== Map60, LD02709p, Drosophila melanogaster ==

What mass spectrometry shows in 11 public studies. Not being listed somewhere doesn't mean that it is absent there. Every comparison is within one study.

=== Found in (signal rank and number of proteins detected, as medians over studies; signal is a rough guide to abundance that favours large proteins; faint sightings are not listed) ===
S2R+ cells [#990 of 4200 (1 study)]
S2 cells (Drosophila melanogaster with Cricket paralysis virus) [#660 of 1400 (1 study)]
S2 cells [#680 of 1400 (1 study)]
prepupa [#1900 of 6900 (1 study)]
head [#2200 of 5300 (3 studies, 2200 to 3200)]
larva [#2500 of 5000 (1 study)]

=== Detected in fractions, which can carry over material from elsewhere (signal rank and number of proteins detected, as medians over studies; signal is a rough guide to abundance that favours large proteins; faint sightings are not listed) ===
embryo, nucleus [#190 of 3600 (1 study)]
L2-4 cells, final pellet [#280 of 3300 (1 study)]
Kc167 cells, nucleus [#380 of 3600 (1 study)]
embryo, nuclear matrix [#310 of 1300 (1 study)]
L2-4 cells, chromatin [#750 of 3400 (1 study)]
L2-4 cells, soluble nuclear extract [#800 of 3800 (1 study)]

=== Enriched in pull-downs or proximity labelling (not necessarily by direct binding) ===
nuclear extracts of Drosophila S2 cells | hangover-FLAG anti-FLAG IP vs untagged control anti-FLAG IP | 24x (n=3)
nuclear extracts of Drosophila S2 cells | hangover-GFP anti-GFP IP vs untagged control anti-GFP IP | 6x (n=3)